## Glucosinolates in roots of uninoculated clubroot-resistant oilseed rape (Brassica napus) seedlings

Roots were collected from seedlings of a clubroot-resistant doubled-haploid canola line that was grown alongside inoculated plants but was not itself inoculated. They were sampled at the latest time point of a study on early responses to Plasmodiophora brassicae, the protist that causes clubroot. Glucosinolates are sulfur-containing defence compounds typical of the cabbage family. They are made from methionine (aliphatic types), tryptophan (indolic types) or phenylalanine and tyrosine (aromatic types).

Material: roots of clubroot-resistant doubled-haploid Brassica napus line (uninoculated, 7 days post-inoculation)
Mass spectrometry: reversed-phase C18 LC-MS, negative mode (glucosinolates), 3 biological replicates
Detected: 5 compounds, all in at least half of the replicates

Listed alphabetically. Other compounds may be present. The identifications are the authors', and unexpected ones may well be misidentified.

4-Hydroxyglucobrassicin
Glucobrassicin
Gluconapin
Gluconasturtiin
Neoglucobrassicin

The list covers all three glucosinolate classes. Gluconapin is aliphatic, glucobrassicin, 4-hydroxyglucobrassicin and neoglucobrassicin are indolic, and gluconasturtiin is aromatic. It is unranked, so it says which compounds were measured, not which are most abundant.